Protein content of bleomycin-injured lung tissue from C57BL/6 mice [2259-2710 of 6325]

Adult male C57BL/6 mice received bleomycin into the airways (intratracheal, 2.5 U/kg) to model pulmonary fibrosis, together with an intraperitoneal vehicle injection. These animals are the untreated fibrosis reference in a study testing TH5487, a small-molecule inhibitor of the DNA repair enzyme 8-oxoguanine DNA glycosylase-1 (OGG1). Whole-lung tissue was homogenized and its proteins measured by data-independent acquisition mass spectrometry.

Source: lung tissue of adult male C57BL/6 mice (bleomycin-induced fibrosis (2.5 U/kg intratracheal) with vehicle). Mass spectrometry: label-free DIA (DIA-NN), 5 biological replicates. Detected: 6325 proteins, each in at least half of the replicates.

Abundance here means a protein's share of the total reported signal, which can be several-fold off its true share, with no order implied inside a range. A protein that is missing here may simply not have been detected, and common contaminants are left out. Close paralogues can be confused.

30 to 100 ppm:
Aarsd1; Abat; Abcf1; Abhd11; Abhd16a; Abi2/Abi1; Ablim1; Acox3; Acsf3; Adgre5; Adpgk; Agps; Agrn; Akr7a2.
Aldh1b1; Alyref; Ampd3; Ank3; Ano6; Ap3m1; Apbb1ip; Apoc1; Apoc3; Appl2; Aprt; Arhgap25; Arhgap31; Armc10.
As3mt; Asl; Atl2; Atp11a; Atp11c; Atp2a1; Atp2b4; Atp6v0a1; Atpaf1; Auh; Aup1; B4galnt1; Babam2; Bag1.
Bag6; Bet1l; Bicd2; Bin1; Bpifa1; Bpifb1; Bysl; Bzw2; C8g; Ca5b; Cacna2d1; Cars1; Casp7; Casp8.
Cavin3; Ccar2; Ccdc22; Ccdc50; Ccdc93; Cd59a; Cd74; Cdc42ep1; Cdkn1b; Cdkn2aip; Cds2; Cert1; Ces1a; Cfap36.
Cfdp1; Cfl2; Cgn; Chmp2a; Chmp6; Ciao2b; Cirbp; Ckmt2; Clcc1; Cldn18; Cldn5; Clec10a; Clic6; Clpp.
Cmas; Cnpy4; Cobll1; Col14a1; Col1a2; Col4a1; Colec12; Commd9; Cops6; Copz2; Cpq; Crat; Creld2; Crot.
Cstf2; Ctbp1; Ctbp2; Ctdp1; Ctsl; Cyp2d11; Cyria; Daam1; Dad1; Dclk1; Dctn3; Ddx19a; Dennd3; Dlg1.
Dlgap4; Dnajb4; Dnajc13; Dnm3; Dock7; Dock9; Dop1b; Dtx3l; Dynlt1; Echdc3; Eif2b3; Eif2s3y; Eif3m; Eif4a2.
Eif4e; Emc1; Emc4; Emd; Eml1; Enpp4; Epb41l5; Epb42; Epcam; Erbin; Exoc5; F12; Fcgr2; Fgf1.
Fkbp9; Fnbp1; Fubp3; Fxr1; Galnt2; Gatd1; Gba1; Gbp3; Gbp7; Gcdh; Gclm; Gdpd1; Get4; Gfus.
Gga1; Gnb4; Gnl1; Gnpda1; Gnpda2; Golga2; Golga3; Gp9; Gpc4; Gphn; Gpsm3; Gstm4; Gys1; H2-L.
Hdgfl3; Helb; Herc4; Hexa; Hgsnat; Hk3; Hpgd; Hs1bp3; Hsd17b8; Hsdl1; Hsdl2; Huwe1; Hypk; Iars1.
Ier3ip1; Ifih1; Igf2r; Ighv4-1; Igkc; Ilf2; Isca1; Itga2; Itga5; Itgav; Itsn2; Jpt2; Keap1; Klhdc4.
Kras; Ktn1; Lamb2; Limd1; Llgl2; Lnpep; Lonp1; Lpcat3; Lrba; Lrpprc; Lrrc25; Lsm2; Lxn; Lyz1.
Mab21l4; Mad1l1; Man1b1; Marcksl1; Mbl2; Mboat7; Mccc2; Mcl1; Mesd; Mfn2; MGI:1913624; MGI:1918234; Mia2; Mia3.
Mien1; Mlkl; Mms19; Mrpl24; Mrps22; Msln; Mtch1; Mtmr12; Mvb12a; Mybpc3; Myg1; Myh13; Myh2/Myh3/Myh8/…; Myh8/Myh6/Myh4/….
Myo1g; Myom1; Myom2; Nagk; Napg; Nasp; Ncbp1; Ncstn; Ndufa3; Ndufab1; Ndufb11; Ndufs6; Nectin2; Nectin4.
Nenf; Nf1; Nfkb2; Ngly1; Nit2; Nktr; Nol3; Nqo2; Nrbp1; Nsun2; Ntmt1; Nudcd2; Numb; Ociad1.
Osbpl9; Otud7b; Ovca2; Oxr1; Ig lambda-1 chain C region (P01843); P2rx7; P4ha1; Palld; Papola; Papss1; Parp9; Pdcd4; Pdk3; Pdxdc1.
Pepd; Pex3; Pfkfb2; Pfkm; Pgm5; Pgrmc2; Phactr4; Phf11; Pi4ka; Pik3c3; Pitrm1; Pkn2; Plcg1; Plcg2.
Pld3; Plod1; Plod2; Plpp3; Pltp; Pml; Pmpca; Pmpcb; Pnp2; Pnpo; Polr2b; Polr3b; Ppfibp1; Ppie.
Ppp1r12b; Ppp1r8; Ppp2r2a; Ppp2r5e; Ppp3r1; Ppp4c; Prkaa1; Prkcd; Prpsap1; Prrc1; Prrc2a; Prune1; Psmd10; Psmd8.
Psmf1; Pspc1; Ptgr2; Ptpra; Pus10; Uncharacterized protein FLJ45252 homolog (Q6PIU9); Rab11fip1; Rab11fip5; Rab12; Rab8a; Rabggtb; Rabl3; Ralgapb; Raph1.
Rasa3; Rbm42; Reep6; Retnlg; Rheb; Ric8a; Rin3; Rmdn1; Rnf114; Rnf20; Rnps1; Rp2; Rprd1b; Rps6kc1.
Rrm1; Samd4b; Samm50; Sccpdh; Scn7a; Sdc4; Sdcbp; Sdf2l1; Sec14l2; Sec16a; Sec62; Sephs1; Serpina1e; Serpinb9b.
Serpinf2; Setd1b; Sf3a2; Sf3b4; Sfrp1; Sh3kbp1; Shank3; Shc1; Sirpa; Slc12a2; Slc16a1; Slc25a1; Slc25a10; Slc29a1.
Slc44a3; Slc4a2; Smc1a; Sncg; Snrpc; Sntb1; Snx12; Snx9; Spon1; Src; Srp14; Srp54; Srp9; Srprb.
Stam; Stam2; Stambp; Stard5; Stfa2; Ston1; Stub1; Stx6; Sult1a1; Surf1; Tacc1; Tacstd2; Tap2; Tbc1d10b.
Tbc1d9b; Tbca; Tbcc; Tbcel; Tbl1xr1/Tbl1x; Tecpr1; Tes; Tial1; Timm44; Tm9sf1; Tmem167a; Tmem87a; Tmtc3; Tnc.
Tns2; Tomm22; Tomm70; Tpp1; Tra2a; Tradd; Trappc12; Trappc13; Trappc8; Treml1; Trim33; Trmt61a; Tubb3; Txlna.
Txndc9; Uap1; Uba3; Ubap2; Ube2r2; Ube3a; Usp15; Usp8; Usp9y/Usp9x; Utp14b; Vdac3; Vti1b; Was; Xylb.
Yif1b; Zc2hc1a; Zfyve21; Znfx1.